== Protein abundance in differentiated mouse calvarial osteoblasts (rows 1–284 of 4844) ==

Osteoblast precursors were isolated from the skull vault (calvaria) of mice carrying floxed alleles of the gene for protein disulfide isomerase (PDI), an endoplasmic reticulum enzyme that forms and rearranges disulfide bonds in newly made proteins. The cells were infected with an adenovirus carrying either Cre recombinase, which deletes PDI, or GFP as a control, and were then differentiated for seven days. This list combines both conditions to describe what the cultured osteoblasts contain overall.

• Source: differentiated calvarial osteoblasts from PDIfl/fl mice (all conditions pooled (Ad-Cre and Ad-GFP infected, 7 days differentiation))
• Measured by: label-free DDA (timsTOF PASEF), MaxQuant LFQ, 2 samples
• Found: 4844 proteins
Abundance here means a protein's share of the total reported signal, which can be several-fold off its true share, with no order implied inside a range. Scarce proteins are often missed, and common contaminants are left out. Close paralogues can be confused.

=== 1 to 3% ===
Actc1/Acta1 (Actin, alpha cardiac muscle 1); Actg1 (Actin, cytoplasmic 2); Lgals1 (Galectin-1); Vim (Vimentin).

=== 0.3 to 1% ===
Anxa1 (Annexin A1); Anxa2 (Annexin A2); Anxa5 (Annexin A5); Arhgdia (Rho GDP-dissociation inhibitor 1); Calr (Calreticulin); Cfl1 (Cofilin-1); Ctsd (Cathepsin D); Eef1a1 (Elongation factor 1-alpha 1); Eno1 (Alpha-enolase); Gapdh (Glyceraldehyde-3-phosphate dehydrogenase); Glb1 (Beta-galactosidase); H3-3a/H3c2/H3c1/… (Histone H3.3); H4c1 (Histone H4); Hist1h2ap/Hist1h2ao/Hist1h2an/… (Histone H2A type 1-P); Hsp90ab1 (Heat shock protein HSP 90-beta); Hspa5 (Endoplasmic reticulum chaperone BiP); Hspa8 (Heat shock cognate 71 kDa protein); Myh9 (Myosin-9); Nme2 (Nucleoside diphosphate kinase B); Pdia3 (Protein disulfide-isomerase A3); Pkm (Pyruvate kinase PKM); Ppia (Peptidyl-prolyl cis-trans isomerase A).
Rps27a/Ubb/Ubc (Ubiquitin-ribosomal protein eS31 fusion protein); S100a4 (Protein S100-A4); Serpinh1 (Serpin H1); Slc25a4 (ADP/ATP translocase 1); Tagln (Transgelin); Tpm1 (Tropomyosin alpha-1 chain); Tpm4 (Tropomyosin alpha-4 chain); Tuba1b (Tubulin alpha-1B chain); Tuba1c (Tubulin alpha-1C chain); Tubb4b/Tubb4a (Tubulin beta-4B chain); Tubb5 (Tubulin beta-5 chain); Ywhae (14-3-3 protein epsilon).

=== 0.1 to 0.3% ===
Actn1 (Alpha-actinin-1); Actn4 (Alpha-actinin-4); Aldh1a1 (Aldehyde dehydrogenase 1A1); Aldoa (Fructose-bisphosphate aldolase A); Anxa11 (Annexin A11); Anxa3 (Annexin A3); Anxa6 (Annexin A6); Apobec3 (DNA dC->dU-editing enzyme APOBEC-3); Arf5 (ADP-ribosylation factor 5); Arhgdib (Rho GDP-dissociation inhibitor 2); Atp5f1a (ATP synthase F(1) complex subunit alpha, mitochondrial); Atp5f1b (ATP synthase F(1) complex catalytic subunit beta, mitochondrial); Calm3/Calm2/Calm1/… (Calmodulin-3).
Calu (Calumenin); Canx (Calnexin); Cap1 (Adenylyl cyclase-associated protein 1); Cavin1 (Caveolae-associated protein 1); Ckap4 (Cytoskeleton-associated protein 4); Ckb (Creatine kinase B-type); Clic1 (Chloride intracellular channel protein 1); Cltc (Clathrin heavy chain 1); Cnn2 (Calponin-2); Cnn3 (Calponin-3); Col1a1 (Collagen alpha-1(I) chain); Crip2 (Cysteine-rich protein 2); Crnkl1 (Crooked neck-like protein 1).
Ctsb (Cathepsin B); Cyb5r3 (NADH-cytochrome b5 reductase 3); Dapk1 (Death-associated protein kinase 1); Dbi (Acyl-CoA-binding protein); Dpysl2 (Dihydropyrimidinase-related protein 2); Dstn (Destrin); Dynll1 (Dynein light chain 1, cytoplasmic); Eef1b (Elongation factor 1-beta); Eef1g (Elongation factor 1-gamma); Eef2 (Elongation factor 2); Eif4a1 (Eukaryotic initiation factor 4A-I); Eif5a (Eukaryotic translation initiation factor 5A-1); Ephx1 (Epoxide hydrolase 1).
Esd (S-formylglutathione hydrolase); Fkbp10 (Peptidyl-prolyl cis-trans isomerase FKBP10); Fkbp1a (Peptidyl-prolyl cis-trans isomerase FKBP1A); Flna (Filamin-A); Flnb (Filamin-B); Fscn1 (Fascin); Gdi2 (Rab GDP dissociation inhibitor beta); Gsn (Gelsolin); Gstp1/Gstp2 (Glutathione S-transferase P 1); Hist1h2bp/H2bc12/H2bc4/… (Histone H2B type 1-P); Hnrnpa2b1 (Heterogeneous nuclear ribonucleoproteins A2/B1); Hnrnpa3 (Heterogeneous nuclear ribonucleoprotein A3); Hnrnpk (Heterogeneous nuclear ribonucleoprotein K).
Hnrnpu (Heterogeneous nuclear ribonucleoprotein U); Hsp90aa1 (Heat shock protein HSP 90-alpha); Hsp90b1 (Endoplasmin); Hspa9 (Stress-70 protein, mitochondrial); Hspe1 (10 kDa heat shock protein, mitochondrial); Itga6 (Integrin alpha-6); Ldha (L-lactate dehydrogenase A chain); Lmna (Prelamin-A/C); Lrrc59 (Leucine-rich repeat-containing protein 59); Map4 (Microtubule-associated protein 4); Mdh2 (Malate dehydrogenase, mitochondrial); Mif (Macrophage migration inhibitory factor); Msn (Moesin).
Mtco2 (Cytochrome c oxidase subunit 2); Mtpn (Myotrophin); Myh14 (Myosin-14); Myl12b (Myosin regulatory light chain 12B); Myl6 (Myosin light polypeptide 6); P4hb (Protein disulfide-isomerase); Pdia4 (Protein disulfide-isomerase A4); Pdia6 (Protein disulfide-isomerase A6); Pebp1 (Phosphatidylethanolamine-binding protein 1); Pfn1 (Profilin-1); Pgam1 (Phosphoglycerate mutase 1); Pgk1 (Phosphoglycerate kinase 1); Plec (Plectin).
Ppib (Peptidyl-prolyl cis-trans isomerase B); Prdx1 (Peroxiredoxin-1); Prdx2 (Peroxiredoxin-2); Prdx4 (Peroxiredoxin-4); Rab1a (Ras-related protein Rab-1A); Rab6a/Rab6b (Ras-related protein Rab-6A); Rcn3 (Reticulocalbin-3); Rpl11 (Large ribosomal subunit protein uL5); Rpl12 (Large ribosomal subunit protein uL11); Rpl18 (Large ribosomal subunit protein eL18); Rpl23 (Large ribosomal subunit protein uL14); Rpl23a (Large ribosomal subunit protein uL23); Rpl27a (Large ribosomal subunit protein uL15).
Rpl30 (Large ribosomal subunit protein eL30); Rpl31 (Large ribosomal subunit protein eL31); Rpl32 (Large ribosomal subunit protein eL32); Rpl4 (Large ribosomal subunit protein uL4); Rpl5 (Large ribosomal subunit protein uL18); Rpl6 (Large ribosomal subunit protein eL6); Rpl8 (Large ribosomal subunit protein uL2); Rplp0 (Large ribosomal subunit protein uL10); Rplp1 (Large ribosomal subunit protein P1); Rplp2 (Large ribosomal subunit protein P2); Rpn2 (Dolichyl-diphosphooligosaccharide--protein glycosyltransferase subunit 2); Rps13 (Small ribosomal subunit protein uS15); Rps16 (Small ribosomal subunit protein uS9).
Rps18 (Small ribosomal subunit protein uS13); Rps2 (Small ribosomal subunit protein uS5); Rps24 (Small ribosomal subunit protein eS24); Rps25 (Small ribosomal subunit protein eS25); Rps3 (Small ribosomal subunit protein uS3); Rps3a (Small ribosomal subunit protein eS1); Rps4x (Small ribosomal subunit protein eS4); Rps5 (Small ribosomal subunit protein uS7); Rps6 (Small ribosomal subunit protein eS6); Rps7 (Small ribosomal subunit protein eS7); Rps8 (Small ribosomal subunit protein eS8); Rpsa (Small ribosomal subunit protein uS2); Rtn4 (Reticulon-4).
S100a6 (Protein S100-A6); Septin11 (Septin-11); Serpinb6 (Serpin B6); Slc25a3 (Solute carrier family 25 member 3); Slc25a5 (ADP/ATP translocase 2); Sod1 (Superoxide dismutase [Cu-Zn]); Tagln2 (Transgelin-2); Tkt (Transketolase); Tpi1 (Triosephosphate isomerase); Tpm3 (Tropomyosin alpha-3 chain); Tpt1 (Translationally-controlled tumor protein); Tubb2a (Tubulin beta-2A chain); Txn (Thioredoxin).
Txndc5 (Thioredoxin domain-containing protein 5); Uba1 (Ubiquitin-like modifier-activating enzyme 1); Vcl (Vinculin); Vcp (Transitional endoplasmic reticulum ATPase); Ywhag (14-3-3 protein gamma); Ywhaq (14-3-3 protein theta); Ywhaz (14-3-3 protein zeta/delta).

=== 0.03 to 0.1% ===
Actbl2 (Beta-actin-like protein 2); Actr3 (Actin-related protein 3); Ak1 (Adenylate kinase isoenzyme 1); Akr1a1 (Aldo-keto reductase family 1 member A1); Aldh2 (Aldehyde dehydrogenase, mitochondrial); Arf1/Arf3 (ADP-ribosylation factor 1); Arf4 (ADP-ribosylation factor 4); Atp5mg (ATP synthase F(0) complex subunit g, mitochondrial); Atp5pd (ATP synthase peripheral stalk subunit d, mitochondrial); Atp5po (ATP synthase peripheral stalk subunit OSCP, mitochondrial); Capn2 (Calpain-2 catalytic subunit); Cct2 (T-complex protein 1 subunit beta); Cdc42 (Cell division control protein 42 homolog); Clic4 (Chloride intracellular channel protein 4); Col12a1 (Collagen alpha-1(XII) chain); Cope (Coatomer subunit epsilon); Cox5a (Cytochrome c oxidase subunit 5A, mitochondrial); Csrp1 (Cysteine and glycine-rich protein 1); Cstb (Cystatin-B); Ddb1 (DNA damage-binding protein 1); Eef1d (Elongation factor 1-delta); Fkbp9 (Peptidyl-prolyl cis-trans isomerase FKBP9); Flnc (Filamin-C); Fmr1 (Fragile X messenger ribonucleoprotein 1); Fn1 (Fibronectin); Glo1 (Lactoylglutathione lyase).
Glud1 (Glutamate dehydrogenase 1, mitochondrial); Gnb2 (Guanine nucleotide-binding protein G(I)/G(S)/G(T) subunit beta-2); Hdlbp (Vigilin); Hnrnpa1 (Heterogeneous nuclear ribonucleoprotein A1); Hnrnpab (Heterogeneous nuclear ribonucleoprotein A/B); Hook3 (Protein Hook homolog 3); Hspd1 (60 kDa heat shock protein, mitochondrial); Itgb1 (Integrin beta-1); Kpnb1 (Importin subunit beta-1); Lman1 (Protein ERGIC-53); Naca (Nascent polypeptide-associated complex subunit alpha); Nap1l1 (Nucleosome assembly protein 1-like 1); Ndufa4 (Cytochrome c oxidase subunit NDUFA4); Nme1 (Nucleoside diphosphate kinase A); Nono (Non-POU domain-containing octamer-binding protein); Npc2 (NPC intracellular cholesterol transporter 2); Npm1 (Nucleophosmin); Oat (Ornithine aminotransferase, mitochondrial); Pafah1b2 (Platelet-activating factor acetylhydrolase IB subunit alpha2); Park7 (Parkinson disease protein 7 homolog); Pcbp1 (Poly(rC)-binding protein 1); Pdlim5 (PDZ and LIM domain protein 5); Pgd (6-phosphogluconate dehydrogenase, decarboxylating); Pla2r1 (Secretory phospholipase A2 receptor); Ppic (Peptidyl-prolyl cis-trans isomerase C); Prdx5 (Peroxiredoxin-5, mitochondrial).
Prkcsh (Glucosidase 2 subunit beta); Rac1/Rac2 (Ras-related C3 botulinum toxin substrate 1); Rack1 (Small ribosomal subunit protein RACK1); Ran (GTP-binding nuclear protein Ran); Rbm3 (RNA-binding protein 3); Rhoa (Transforming protein RhoA); Rpl10/Rpl10l (Large ribosomal subunit protein uL16); Rpl10a (Large ribosomal subunit protein uL1); Rpl13 (Large ribosomal subunit protein eL13); Rpl13a (Large ribosomal subunit protein uL13); Rpl14 (Large ribosomal subunit protein eL14); Rpl17 (Large ribosomal subunit protein uL22); Rpl18a (Large ribosomal subunit protein eL20); Rpl19 (Large ribosomal subunit protein eL19); Rpl22 (Large ribosomal subunit protein eL22); Rpl24 (Large ribosomal subunit protein eL24); Rpl27 (Large ribosomal subunit protein eL27); Rpl3 (Large ribosomal subunit protein uL3); Rpl35 (Large ribosomal subunit protein uL29); Rpl7 (Large ribosomal subunit protein uL30); Rpl7a (Large ribosomal subunit protein eL8); Rpn1 (Dolichyl-diphosphooligosaccharide--protein glycosyltransferase subunit 1); Rps10 (Small ribosomal subunit protein eS10); Rps11 (Small ribosomal subunit protein uS17); Rps12 (Small ribosomal subunit protein eS12); Rps14 (Small ribosomal subunit protein uS11).
Rps15 (Small ribosomal subunit protein uS19); Rps17 (Small ribosomal subunit protein eS17); Rps19 (Small ribosomal subunit protein eS19); Rps20 (Small ribosomal subunit protein uS10); Rps26 (Small ribosomal subunit protein eS26); Rps9 (Small ribosomal subunit protein uS4); Rrbp1 (Ribosome-binding protein 1); S100a10 (Protein S100-A10); S100a11 (Protein S100-A11); Sec13 (Protein SEC13 homolog); Sec23a (Protein transport protein Sec23A); Sec31a (Protein transport protein Sec31A); Septin2 (Septin-2); Septin7 (Septin-7); Serpinb1a (Leukocyte elastase inhibitor A); Sfpq (Splicing factor, proline- and glutamine-rich); Sh3bgrl (Adapter Sh3bgrl); Sh3bgrl3 (SH3 domain-binding glutamic acid-rich-like protein 3); Srsf7 (Serine/arginine-rich splicing factor 7); Thy1 (Thy-1 membrane glycoprotein); Tln1 (Talin-1); Tmed10 (Transmembrane emp24 domain-containing protein 10); Trim28 (Transcription intermediary factor 1-beta); Ube2n (Ubiquitin-conjugating enzyme E2 N); Ube2v1/Ube2v2 (Ubiquitin-conjugating enzyme E2 variant 1); Vat1 (Synaptic vesicle membrane protein VAT-1 homolog).
Vdac1 (Non-selective voltage-gated ion channel VDAC1); Wdr1 (WD repeat-containing protein 1); Ywhab (14-3-3 protein beta/alpha); Ywhah (14-3-3 protein eta); Zyx (Zyxin).

Cytoskeletal proteins such as actins, vimentin, tubulins, cofilin and tropomyosins dominate the top, with galectin-1 and annexins also ranking high, as expected for cultured mesenchymal cells. Endoplasmic reticulum chaperones, including the collagen chaperone Serpin H1, BiP, calreticulin, endoplasmin and Pdia3, are prominent, in keeping with a secretory, matrix-building cell type.